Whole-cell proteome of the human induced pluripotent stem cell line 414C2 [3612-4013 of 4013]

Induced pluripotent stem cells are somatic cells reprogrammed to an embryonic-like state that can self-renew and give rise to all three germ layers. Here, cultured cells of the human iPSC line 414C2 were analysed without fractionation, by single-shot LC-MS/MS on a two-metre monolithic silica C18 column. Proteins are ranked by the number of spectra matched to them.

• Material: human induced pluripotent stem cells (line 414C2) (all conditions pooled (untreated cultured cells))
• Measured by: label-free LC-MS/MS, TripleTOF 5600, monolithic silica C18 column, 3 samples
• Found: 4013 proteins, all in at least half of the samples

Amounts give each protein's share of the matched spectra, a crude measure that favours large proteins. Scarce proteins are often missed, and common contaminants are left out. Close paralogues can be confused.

Gene,Accession,Name,Amount (ppm)
DHRS1,Q96LJ7,Dehydrogenase/reductase SDR family member 1,22
HMCES,Q96FZ2,Abasic site processing protein HMCES,22
RWDD4,Q6NW29,RWD domain-containing protein 4,22
MYH14,Q7Z406,Myosin-14,22
RAB2B,Q8WUD1,Ras-related protein Rab-2B,22
ITGAV,P06756,Integrin alpha-V,22
PDZD11,Q5EBL8,PDZ domain-containing protein 11,22
TBC1D5,Q92609,TBC1 domain family member 5,22
TMED1,Q13445,Transmembrane emp24 domain-containing protein 1,22
VAMP8,Q9BV40,Vesicle-associated membrane protein 8,22
ARHGAP19,Q14CB8,Rho GTPase-activating protein 19,22
MEAK7,Q6P9B6,MTOR-associated protein MEAK7,22
POLE2,P56282,DNA polymerase epsilon subunit 2,22
TTC19,Q6DKK2,"Tetratricopeptide repeat protein 19, mitochondrial",22
MRPS15,P82914,Small ribosomal subunit protein uS15m,22
FAM124A,Q86V42,Protein FAM124A,22
STK11IP,Q8N1F8,Serine/threonine-protein kinase 11-interacting protein,22
TRIM27,P14373,Zinc finger protein RFP,22
SSBP2,P81877,Single-stranded DNA-binding protein 2,22
POLR3D,P05423,DNA-directed RNA polymerase III subunit RPC4,22
ZFC3H1,O60293,Zinc finger C3H1 domain-containing protein,22
VPS50,Q96JG6,Syndetin,22
RMDN3,Q96TC7,Regulator of microtubule dynamics protein 3,22
MMP15,P51511,Matrix metalloproteinase-15,22
ACAD11,Q709F0,Acyl-CoA dehydrogenase family member 11,22
SNX15,Q9NRS6,Sorting nexin-15,22
ATP5IF1,Q9UII2,"ATPase inhibitor, mitochondrial",22
USP22,Q9UPT9,Ubiquitin carboxyl-terminal hydrolase 22,22
AGTPBP1,Q9UPW5,Cytosolic carboxypeptidase 1,22
MRPS28,Q9Y2Q9,Small ribosomal subunit protein bS1m,22
RBM19,Q9Y4C8,Probable RNA-binding protein 19,22
GPX7,Q96SL4,Glutathione peroxidase 7,22
XPO6,Q96QU8,Exportin-6,22
MED30,Q96HR3,Mediator of RNA polymerase II transcription subunit 30,22
PINX1,Q96BK5,PIN2/TERF1-interacting telomerase inhibitor 1,22
CNKSR1,Q969H4,Connector enhancer of kinase suppressor of ras 1,22
TFB1M,Q8WVM0,"Dimethyladenosine transferase 1, mitochondrial",22
GNL3L,Q9NVN8,Guanine nucleotide-binding protein-like 3-like protein,22
ASF1B,Q9NVP2,Histone chaperone ASF1B,22
SLC35B2,Q8TB61,Adenosine 3'-phospho 5'-phosphosulfate transporter 1,22
VPS37A,Q8NEZ2,Vacuolar protein sorting-associated protein 37A,22
ACBD7,Q8N6N7,Acyl-CoA-binding domain-containing protein 7,22
GPALPP1,Q8IXQ4,GPALPP motifs-containing protein 1,22
TAF8,Q7Z7C8,Transcription initiation factor TFIID subunit 8,22
SLC12A7,Q9Y666,Solute carrier family 12 member 7,22
RPAP2,Q8IXW5,Putative RNA polymerase II subunit B1 CTD phosphatase RPAP2,22
ATP6V0A2,Q9Y487,V-type proton ATPase 116 kDa subunit a 2,22
DAPK3,O43293,Death-associated protein kinase 3,22
CRELD2,Q6UXH1,Protein disulfide isomerase CRELD2,22
TRAPPC6B,Q86SZ2,Trafficking protein particle complex subunit 6B,22
NME3,Q13232,Nucleoside diphosphate kinase 3,22
PPHLN1,Q8NEY8,Periphilin-1,22
TCF7L1,Q9HCS4,Transcription factor 7-like 1,22
TDP1,Q9NUW8,Tyrosyl-DNA phosphodiesterase 1,22
RELCH,Q9P260,RAB11-binding protein RELCH,22
HOOK2,Q96ED9,Protein Hook homolog 2,22
SHTN1,A0MZ66,Shootin-1,22
VCAN,P13611,Versican core protein,22
ACOX1,Q15067,Peroxisomal acyl-coenzyme A oxidase 1,22
ERCC2,P18074,General transcription and DNA repair factor IIH helicase subunit XPD,22
ARRB2,P32121,Beta-arrestin-2,22
PON2,Q15165,Serum paraoxonase/arylesterase 2,22
LDB1,Q86U70,LIM domain-binding protein 1,22
RABEP1,Q15276,Rab GTPase-binding effector protein 1,22
PLAAT3,P53816,Phospholipase A and acyltransferase 3,22
ABI1,Q8IZP0,Abl interactor 1,22
EPHA1,P21709,Ephrin type-A receptor 1,22
DDB2,Q92466,DNA damage-binding protein 2,22
TLN2,Q9Y4G6,Talin-2,22
COG7,P83436,Conserved oligomeric Golgi complex subunit 7,22
SHOC2,Q9UQ13,Leucine-rich repeat protein SHOC-2,22
HAX1,O00165,HCLS1-associated protein X-1,22
GARRE1,O15063,Granule associated Rac and RHOG effector protein 1,22
CCDC134,Q9H6E4,Coiled-coil domain-containing protein 134,22
WNK3,Q9BYP7,Serine/threonine-protein kinase WNK3,22
PEX11B,O96011,Peroxisomal membrane protein 11B,22
POP4,O95707,Ribonuclease P protein subunit p29,22
CHTF8,P0CG13,Chromosome transmission fidelity protein 8 homolog,22
NME7,Q9Y5B8,Nucleoside diphosphate kinase homolog 7,22
UBE2Z,Q9H832,Ubiquitin-conjugating enzyme E2 Z,22
KDM6A,O15550,Lysine-specific demethylase 6A,22
CMIP,Q8IY22,C-Maf-inducing protein,22
NSUN6,Q8TEA1,tRNA (cytosine(72)-C(5))-methyltransferase NSUN6,22
SKP2,Q13309,S-phase kinase-associated protein 2,22
MRPS14,O60783,Small ribosomal subunit protein uS14m,22
MCCC1,Q96RQ3,"Methylcrotonoyl-CoA carboxylase subunit alpha, mitochondrial",22
GPHN,Q9NQX3,Gephyrin,22
TLK2,Q86UE8,Serine/threonine-protein kinase tousled-like 2,22
FASTKD5,Q7L8L6,"FAST kinase domain-containing protein 5, mitochondrial",22
RUFY1,Q96T51,RUN and FYVE domain-containing protein 1,22
SCFD2,Q8WU76,Sec1 family domain-containing protein 2,22
CMSS1,Q9BQ75,Protein CMSS1,22
GLS,O94925,"Glutaminase kidney isoform, mitochondrial",22
RAD54L2,Q9Y4B4,Helicase ARIP4,22
NNT,Q13423,"NAD(P) transhydrogenase, mitochondrial",22
AUH,Q13825,"Methylglutaconyl-CoA hydratase, mitochondrial",22
SPECC1,Q5M775,Cytospin-B,21
MRPS16,Q9Y3D3,Small ribosomal subunit protein bS16m,21
WDR11,Q9BZH6,WD repeat-containing protein 11,21
LARP7,Q4G0J3,La-related protein 7,21
MMP14,P50281,Matrix metalloproteinase-14,21
S100A6,P06703,Protein S100-A6,21
MPDZ,O75970,Multiple PDZ domain protein,21
USP34,Q70CQ2,Ubiquitin carboxyl-terminal hydrolase 34,21
KLHL4,Q9C0H6,Kelch-like protein 4,21
NEDD1,Q8NHV4,Protein NEDD1,21
AMT,P48728,"Aminomethyltransferase, mitochondrial",21
BCL10,O95999,B-cell lymphoma/leukemia 10,21
RAB4A,P20338,Ras-related protein Rab-4A,21
VPS35L,Q7Z3J2,VPS35 endosomal protein-sorting factor-like,21
VPS11,Q9H270,Vacuolar protein sorting-associated protein 11 homolog,21
BUD13,Q9BRD0,BUD13 homolog,21
PATL1,Q86TB9,Protein PAT1 homolog 1,21
MAP3K4,Q9Y6R4,Mitogen-activated protein kinase kinase kinase 4,21
KAT8,Q9H7Z6,Histone acetyltransferase KAT8,21
MED1,Q15648,Mediator of RNA polymerase II transcription subunit 1,21
BCS1L,Q9Y276,Mitochondrial chaperone BCS1,21
GOLGA4,Q13439,Golgin subfamily A member 4,21
AGA,P20933,N(4)-(beta-N-acetylglucosaminyl)-L-asparaginase,21
LMF2,Q9BU23,Lipase maturation factor 2,21
DPYSL5,Q9BPU6,Dihydropyrimidinase-related protein 5,21
ACP2,P11117,Lysosomal acid phosphatase,21
BRCC3,P46736,Lys-63-specific deubiquitinase BRCC36,21
SUZ12,Q15022,Polycomb protein SUZ12,21
MED22,Q15528,Mediator of RNA polymerase II transcription subunit 22,21
XPNPEP3,Q9NQH7,Xaa-Pro aminopeptidase 3,21
CTNNAL1,Q9UBT7,Alpha-catulin,21
FBLN1,P23142,Fibulin-1,21
C11orf68,Q9H3H3,UPF0696 protein C11orf68,21
HOMER1,Q86YM7,Homer protein homolog 1,21
NUDT2,P50583,Bis(5'-nucleosyl)-tetraphosphatase [asymmetrical],21
CNMD,O75829,Leukocyte cell-derived chemotaxin 1,21
CHD2,O14647,Chromodomain-helicase-DNA-binding protein 2,21
CDYL,Q9Y232,Chromodomain Y-like protein,21
LIMS1,P48059,LIM and senescent cell antigen-like-containing domain protein 1,21
CAMLG,P49069,Guided entry of tail-anchored proteins factor CAMLG,21
CCNYL1,Q8N7R7,Cyclin-Y-like protein 1,21
LRSAM1,Q6UWE0,E3 ubiquitin-protein ligase LRSAM1,21
TP53I3,Q53FA7,Quinone oxidoreductase PIG3,21
TAOK3,Q9H2K8,Serine/threonine-protein kinase TAO3,21
CENPK,Q9BS16,Centromere protein K,21
CCDC77,Q9BR77,Coiled-coil domain-containing protein 77,21
RCE1,Q9Y256,CAAX prenyl protease 2,21
ABT1,Q9ULW3,Activator of basal transcription 1,21
INTS13,Q9NVM9,Integrator complex subunit 13,21
CEP43,O95684,Centrosomal protein 43,19
SLC35E1,Q96K37,Solute carrier family 35 member E1,19
SLC7A8,Q9UHI5,Large neutral amino acids transporter small subunit 2,19
EPHB4,P54760,Ephrin type-B receptor 4,19
COA7,Q96BR5,Cytochrome c oxidase assembly factor 7,19
ANKHD1,Q8IWZ3,Ankyrin repeat and KH domain-containing protein 1,19
MRPL30,Q8TCC3,Large ribosomal subunit protein uL30m,19
INTS6,Q9UL03,Integrator complex subunit 6,19
IGSF1,Q8N6C5,Immunoglobulin superfamily member 1,19
USP36,Q9P275,Ubiquitin carboxyl-terminal hydrolase 36,19
SEMA4C,Q9C0C4,Semaphorin-4C,18
CMYA5,Q8N3K9,Cardiomyopathy-associated protein 5,18
NME4,O00746,"Nucleoside diphosphate kinase, mitochondrial",18
MAP2K6,P52564,Dual specificity mitogen-activated protein kinase kinase 6,18
GOLPH3L,Q9H4A5,Golgi phosphoprotein 3-like,18
MED14,O60244,Mediator of RNA polymerase II transcription subunit 14,18
OXA1L,Q15070,Mitochondrial inner membrane protein OXA1L,18
SYNE1,Q8NF91,Nesprin-1,18
PIGT,Q969N2,GPI-anchor transamidase component PIGT,18
GLRX,P35754,Glutaredoxin-1,18
MPHOSPH6,Q99547,M-phase phosphoprotein 6,18
HOOK3,Q86VS8,Protein Hook homolog 3,18
SPINT2,O43291,Kunitz-type protease inhibitor 2,18
ANTXR1,Q9H6X2,Anthrax toxin receptor 1,17
KDM4B,O94953,Lysine-specific demethylase 4B,17
CNTRL,Q7Z7A1,Centriolin,17
INTS10,Q9NVR2,Integrator complex subunit 10,17
FABP7,O15540,"Fatty acid-binding protein, brain",17
GMPPB,Q9Y5P6,Mannose-1-phosphate guanylyltransferase catalytic subunit beta,17
TTC14,Q96N46,Tetratricopeptide repeat protein 14,17
PTP4A1,Q93096,Protein tyrosine phosphatase type IVA 1,17
RAP1A,P62834,Ras-related protein Rap-1A,17
SACS,Q9NZJ4,Sacsin,17
OGDHL,Q9ULD0,"2-oxoglutarate dehydrogenase-like, mitochondrial",17
STK38L,Q9Y2H1,Serine/threonine-protein kinase 38-like,17
PAPOLG,Q9BWT3,Poly(A) polymerase gamma,17
NR2C2AP,Q86WQ0,Nuclear receptor 2C2-associated protein,17
CIAO2A,Q9H5X1,Cytosolic iron-sulfur assembly component 2A,17
CAMSAP3,Q9P1Y5,Calmodulin-regulated spectrin-associated protein 3,17
CCDC88A,Q3V6T2,Girdin,17
SPG21,Q9NZD8,Maspardin,17
PSMB8,P28062,Proteasome subunit beta type-8,17
HTRA2,O43464,"Serine protease HTRA2, mitochondrial",17
WFS1,O76024,Wolframin,17
FAM210A,Q96ND0,Protein FAM210A,17
SNX4,O95219,Sorting nexin-4,17
METTL13,Q8N6R0,eEF1A lysine and N-terminal methyltransferase,17
LSR,Q86X29,Lipolysis-stimulated lipoprotein receptor,17
MRPS10,P82664,Small ribosomal subunit protein uS10m,17
KNSTRN,Q9Y448,Small kinetochore-associated protein,17
TIMMDC1,Q9NPL8,"Complex I assembly factor TIMMDC1, mitochondrial",17
PARVA,Q9NVD7,Alpha-parvin,17
CCDC50,Q8IVM0,Coiled-coil domain-containing protein 50,17
CCDC25,Q86WR0,Coiled-coil domain-containing protein 25,17
MGA,Q8IWI9,MAX gene-associated protein,17
AVEN,Q9NQS1,Cell death regulator Aven,17
TMEM11,P17152,"Transmembrane protein 11, mitochondrial",17
SECISBP2,Q96T21,Selenocysteine insertion sequence-binding protein 2,17
CETN2,P41208,Centrin-2,17
ISY1,Q9ULR0,Pre-mRNA-splicing factor ISY1 homolog,17
CCNH,P51946,Cyclin-H,17
MMTAG2,Q9BU76,Multiple myeloma tumor-associated protein 2,17
PRKD2,Q9BZL6,Serine/threonine-protein kinase D2,17
PHKA2,P46019,"Phosphorylase b kinase regulatory subunit alpha, liver isoform",17
EXTL2,Q9UBQ6,Exostosin-like 2,17
ALG12,Q9BV10,"Dol-P-Man:Man(7)GlcNAc(2)-PP-Dol alpha-1,6-mannosyltransferase",17
TAF6,P49848,Transcription initiation factor TFIID subunit 6,17
AAMDC,Q9H7C9,Mth938 domain-containing protein,17
CKAP2,Q8WWK9,Cytoskeleton-associated protein 2,17
STXBP1,P61764,Syntaxin-binding protein 1,17
UBTD1,Q9HAC8,Ubiquitin domain-containing protein 1,17
PHF10,Q8WUB8,PHD finger protein 10,17
ZNF384,Q8TF68,Zinc finger protein 384,17
SHKBP1,Q8TBC3,SH3KBP1-binding protein 1,17
METTL5,Q9NRN9,rRNA N(6)-adenosine-methyltransferase METTL5,17
EXOC8,Q8IYI6,Exocyst complex component 8,17
ABCF3,Q9NUQ8,ATP-binding cassette sub-family F member 3,17
BRAP,Q7Z569,BRCA1-associated protein,17
DYM,Q7RTS9,Dymeclin,17
ERCC6,P0DP91,Chimeric ERCC6-PGBD3 protein,17
RALGAPA1,Q6GYQ0,Ral GTPase-activating protein subunit alpha-1,17
SAMD9,Q5K651,Sterile alpha motif domain-containing protein 9,17
NOM1,Q5C9Z4,Nucleolar MIF4G domain-containing protein 1,17
ARHGAP15,Q53QZ3,Rho GTPase-activating protein 15,17
VPS26B,Q4G0F5,Vacuolar protein sorting-associated protein 26B,17
MUC16,Q8WXI7,Mucin-16,17
TGIF1,Q15583,Homeobox protein TGIF1,17
NECTIN1,Q15223,Nectin-1,17
SQLE,Q14534,Squalene monooxygenase,17
RAB31,Q13636,Ras-related protein Rab-31,17
TRAM1,Q15629,Translocating chain-associated membrane protein 1,17
AURKA,O14965,Aurora kinase A,17
CD99,P14209,CD99 antigen,17
PARD6B,Q9BYG5,Partitioning defective 6 homolog beta,17
NARF,Q9UHQ1,Nuclear prelamin A recognition factor,17
MTFP1,Q9UDX5,Mitochondrial fission process protein 1,17
MORC2,Q9Y6X9,ATPase MORC2,17
BCR,P11274,Breakpoint cluster region protein,17
FDX1,P10109,"Adrenodoxin, mitochondrial",17
CAAP1,Q9H8G2,Caspase activity and apoptosis inhibitor 1,17
HERC2,O95714,E3 ubiquitin-protein ligase HERC2,17
ALG9,Q9H6U8,"Alpha-1,2-mannosyltransferase ALG9",17
PCIF1,Q9H4Z3,mRNA (2'-O-methyladenosine-N(6)-)-methyltransferase,17
TDP2,O95551,Tyrosyl-DNA phosphodiesterase 2,17
CDC42EP4,Q9H3Q1,Cdc42 effector protein 4,17
COBL,O75128,Protein cordon-bleu,17
CACNA2D1,P54289,Voltage-dependent calcium channel subunit alpha-2/delta-1,17
NAV1,Q8NEY1,Neuron navigator 1,17
FAM177A1,Q8N128,Protein FAM177A1,17
PROSER1,Q86XN7,Proline and serine-rich protein 1,17
DVL2,O14641,Segment polarity protein dishevelled homolog DVL-2,17
CDC7,O00311,Cell division cycle 7-related protein kinase,17
UBP1,Q9NZI7,Upstream-binding protein 1,17
RHOG,P84095,Rho-related GTP-binding protein RhoG,17
DPH6,Q7L8W6,Diphthine--ammonia ligase,17
DENND4C,Q5VZ89,DENN domain-containing protein 4C,17
CDKAL1,Q5VV42,Threonylcarbamoyladenosine tRNA methylthiotransferase,17
SPCS1,Q9Y6A9,Signal peptidase complex subunit 1,17
RNF114,Q9Y508,E3 ubiquitin-protein ligase RNF114,17
EI24,O14681,Etoposide-induced protein 2.4 homolog,17
FAM193A,P78312,Protein FAM193A,17
WRN,Q14191,Bifunctional 3'-5' exonuclease/ATP-dependent helicase WRN,17
ETHE1,O95571,"Persulfide dioxygenase ETHE1, mitochondrial",17
EPN2,O95208,Epsin-2,17
HEXIM1,O94992,Protein HEXIM1,17
UFC1,Q9Y3C8,Ubiquitin-fold modifier-conjugating enzyme 1,17
DCX,O43602,Neuronal migration protein doublecortin,17
PPIP5K2,O43314,Inositol hexakisphosphate and diphosphoinositol-pentakisphosphate kinase 2,17
ZNF451,Q9Y4E5,E3 SUMO-protein ligase ZNF451,17
NUB1,Q9Y5A7,NEDD8 ultimate buster 1,17
TIMM10B,Q9Y5J6,Mitochondrial import inner membrane translocase subunit Tim10 B,17
ARMH3,Q5T2E6,Armadillo-like helical domain-containing protein 3,17
KIF1C,O43896,Kinesin-like protein KIF1C,17
PPFIA1,Q13136,Liprin-alpha-1,17
PPIL2,Q13356,RING-type E3 ubiquitin-protein ligase PPIL2,17
CUX1,Q13948,Protein CASP,17
URB2,Q14146,Unhealthy ribosome biogenesis protein 2 homolog,17
SRGAP2,O75044,SLIT-ROBO Rho GTPase-activating protein 2,17
NSMCE2,Q96MF7,E3 SUMO-protein ligase NSE2,17
ADGRL2,O95490,Adhesion G protein-coupled receptor L2,17
COX15,Q7KZN9,Heme A synthase COX15,17
PCYT2,Q99447,Ethanolamine-phosphate cytidylyltransferase,17
WDR35,Q9P2L0,WD repeat-containing protein 35,17
ESRP2,Q9H6T0,Epithelial splicing regulatory protein 2,17
RB1,P06400,Retinoblastoma-associated protein,17
REEP6,Q96HR9,Receptor expression-enhancing protein 6,17
SPDL1,Q96EA4,Protein Spindly,17
MYO1D,O94832,Unconventional myosin-Id,17
TOPBP1,Q92547,DNA topoisomerase 2-binding protein 1,17
NCOA5,Q9HCD5,Nuclear receptor coactivator 5,17
ZNF222,Q9UK12,Zinc finger protein 222,17
SERF2,P84101,Small EDRK-rich factor 2,16
TERF2IP,Q9NYB0,Telomeric repeat-binding factor 2-interacting protein 1,16
DIAPH3,Q9NSV4,Protein diaphanous homolog 3,16
COA3,Q9Y2R0,"Cytochrome c oxidase assembly factor 3 homolog, mitochondrial",16
DNAH1,Q9P2D7,Dynein axonemal heavy chain 1,16
SEMA5B,Q9P283,Semaphorin-5B,16
COG4,Q9H9E3,Conserved oligomeric Golgi complex subunit 4,16
HAUS2,Q9NVX0,HAUS augmin-like complex subunit 2,16
TNRC6B,Q9UPQ9,Trinucleotide repeat-containing gene 6B protein,16
GPN3,Q9UHW5,GPN-loop GTPase 3,16
ATG5,Q9H1Y0,Autophagy protein 5,16
PDK1,Q15118,"[Pyruvate dehydrogenase (acetyl-transferring)] kinase isozyme 1, mitochondrial",16
ISCU,Q9H1K1,Iron-sulfur cluster assembly enzyme ISCU,16
NSD3,Q9BZ95,Histone-lysine N-methyltransferase NSD3,16
UBE2Q1,Q7Z7E8,Ubiquitin-conjugating enzyme E2 Q1,16
ACOT1,Q86TX2,Acyl-coenzyme A thioesterase 1,16
ZC3H7A,Q8IWR0,Zinc finger CCCH domain-containing protein 7A,16
NKAP,Q8N5F7,NF-kappa-B-activating protein,16
AVL9,Q8NBF6,Late secretory pathway protein AVL9 homolog,16
UBAC2,Q8NBM4,Ubiquitin-associated domain-containing protein 2,16
GADD45GIP1,Q8TAE8,Large ribosomal subunit protein mL64,16
NSMCE1,Q8WV22,Non-structural maintenance of chromosomes element 1 homolog,16
SEMA4D,Q92854,Semaphorin-4D,16
AKT1S1,Q96B36,Proline-rich AKT1 substrate 1,16
CHRAC1,Q9NRG0,Chromatin accessibility complex protein 1,16
RTF2,Q9BY42,Replication termination factor 2,16
ZNF185,O15231,Zinc finger protein 185,16
ATE1,O95260,Arginyl-tRNA--protein transferase 1,16
ENPP1,P22413,Ectonucleotide pyrophosphatase/phosphodiesterase family member 1,16
TAF5,Q15542,Transcription initiation factor TFIID subunit 5,16
AAK1,Q2M2I8,AP2-associated protein kinase 1,16
CCDC51,Q96ER9,Mitochondrial potassium channel,16
FBXL18,Q96ME1,F-box/LRR-repeat protein 18,16
SLC12A9,Q9BXP2,Solute carrier family 12 member 9,16
DNAJC5,Q9H3Z4,DnaJ homolog subfamily C member 5,16
UBL4A,P11441,Ubiquitin-like protein 4A,16
CAMSAP1,Q5T5Y3,Calmodulin-regulated spectrin-associated protein 1,16
ANO6,Q4KMQ2,Anoctamin-6,16
CAMSAP2,Q08AD1,Calmodulin-regulated spectrin-associated protein 2,16
CCDC90B,Q9GZT6,"Coiled-coil domain-containing protein 90B, mitochondrial",16
TIPIN,Q9BVW5,TIMELESS-interacting protein,16
KCTD15,Q96SI1,BTB/POZ domain-containing protein KCTD15,16
ILK,Q13418,Scaffold protein ILK,16
RRP36,Q96EU6,Ribosomal RNA processing protein 36 homolog,16
KIAA0319L,Q8IZA0,Dyslexia-associated protein KIAA0319-like protein,16
PRUNE1,Q86TP1,Exopolyphosphatase PRUNE1,16
IKBIP,Q70UQ0,Inhibitor of nuclear factor kappa-B kinase-interacting protein,16
OGFOD2,Q6N063,2-oxoglutarate and iron-dependent oxygenase domain-containing protein 2,16
MAP7D3,Q8IWC1,MAP7 domain-containing protein 3,16
MAEA,Q7L5Y9,E3 ubiquitin-protein transferase MAEA,16
PLOD2,O00469,"Procollagen-lysine,2-oxoglutarate 5-dioxygenase 2",16
NISCH,Q9Y2I1,Nischarin,16
ELOF1,P60002,Transcription elongation factor 1 homolog,16
GTF2A2,P52657,Transcription initiation factor IIA subunit 2,16
CASP2,P42575,Caspase-2,16
TRIAP1,O43715,TP53-regulated inhibitor of apoptosis 1,16
VIL1,P09327,Villin-1,16
TYMS,P04818,Thymidylate synthase,16
GATB,O75879,"Glutamyl-tRNA(Gln) amidotransferase subunit B, mitochondrial",16
NHEJ1,Q9H9Q4,Non-homologous end-joining factor 1,16
ARMCX3,Q9UH62,Armadillo repeat-containing X-linked protein 3,16
SDHC,Q99643,"Succinate dehydrogenase cytochrome b560 subunit, mitochondrial",16
SUN2,Q9UH99,SUN domain-containing protein 2,16
RASA2,Q15283,Ras GTPase-activating protein 2,16
SEL1L,Q9UBV2,Protein sel-1 homolog 1,16
UBXN6,Q9BZV1,UBX domain-containing protein 6,16
MRPL55,Q7Z7F7,Large ribosomal subunit protein mL55,16
NRF1,Q16656,Nuclear respiratory factor 1,16
NSMCE4A,Q9NXX6,Non-structural maintenance of chromosomes element 4 homolog A,16
ZWINT,O95229,Outer kinetochore KNL1 complex subunit ZWINT,16
BRK1,Q8WUW1,Protein BRICK1,16
DDX49,Q9Y6V7,Probable ATP-dependent RNA helicase DDX49,16
CDK4,P11802,Cyclin-dependent kinase 4,16
ZFAND6,Q6FIF0,AN1-type zinc finger protein 6,16
TMED4,Q7Z7H5,Transmembrane emp24 domain-containing protein 4,16
NCK1,P16333,SH2/SH3 adapter protein NCK1,16
PRODH,O43272,"Proline dehydrogenase 1, mitochondrial",16
ATG7,O95352,Ubiquitin-like modifier-activating enzyme ATG7,16
TUT4,Q5TAX3,Terminal uridylyltransferase 4,16
ZFYVE26,Q68DK2,Zinc finger FYVE domain-containing protein 26,16
HEATR3,Q7Z4Q2,HEAT repeat-containing protein 3,16
STK39,Q9UEW8,STE20/SPS1-related proline-alanine-rich protein kinase,16
RAPGEF6,Q8TEU7,Rap guanine nucleotide exchange factor 6,16
HIC2,Q96JB3,Hypermethylated in cancer 2 protein,16
ZNF346,Q9UL40,Zinc finger protein 346,16
MON2,Q7Z3U7,Protein MON2 homolog,16
DDX51,Q8N8A6,ATP-dependent RNA helicase DDX51,16
ATP11C,Q8NB49,Phospholipid-transporting ATPase IG,16
ECD,O95905,Protein ecdysoneless homolog,16
RAB12,Q6IQ22,Ras-related protein Rab-12,16
CD9,P21926,CD9 antigen,16
APOBEC3A,P31941,DNA dC->dU-editing enzyme APOBEC-3A,16
MRPS11,P82912,Small ribosomal subunit protein uS11m,16
FHIP1A,Q05DH4,FHF complex subunit HOOK-interacting protein 1A,16
CACNA1E,Q15878,Voltage-dependent R-type calcium channel subunit alpha-1E,16
ZNF574,Q6ZN55,Zinc finger protein 574,16
RALGAPB,Q86X10,Ral GTPase-activating protein subunit beta,16
RNF25,Q96BH1,E3 ubiquitin-protein ligase RNF25,16
VMA22,Q96NT0,Vacuolar ATPase assembly protein VMA22,16
METTL14,Q9HCE5,N(6)-adenosine-methyltransferase non-catalytic subunit METTL14,16
ACSS2,Q9NR19,"Acetyl-coenzyme A synthetase, cytoplasmic",16
EXD2,Q9NVH0,Exonuclease 3'-5' domain-containing protein 2,16
PNPO,Q9NVS9,Pyridoxine-5'-phosphate oxidase,16
SH3BP4,Q9P0V3,SH3 domain-binding protein 4,16
RAB3B,P20337,Ras-related protein Rab-3B,16
KIF15,Q9NS87,Kinesin-like protein KIF15,16